Zea mays LOC100191592 Chitinase

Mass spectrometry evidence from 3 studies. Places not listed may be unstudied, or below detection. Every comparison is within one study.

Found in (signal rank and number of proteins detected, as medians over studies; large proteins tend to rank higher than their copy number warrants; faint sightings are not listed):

- leaf | no. 390 of 1600 (2 studies, 190 to 600)
- root | no. 2800 of 5200 (1 study)

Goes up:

- leaves of popcorn maize seedlings of the osmotic-tolerant inbred line 1824-2 | PEG osmotic stress vs control in tolerant line | 5x (n=3)
- leaves of popcorn maize seedlings of the osmotic-sensitive inbred line 1877-3 | PEG osmotic stress vs control in sensitive line | 2.5x (n=3)
- roots of greenhouse-grown maize plants inoculated with Andropogon virginicus soil rhizobiota | live vs autoclaved Andropogon inoculum, both under ambient moisture | 2.3x (n=3)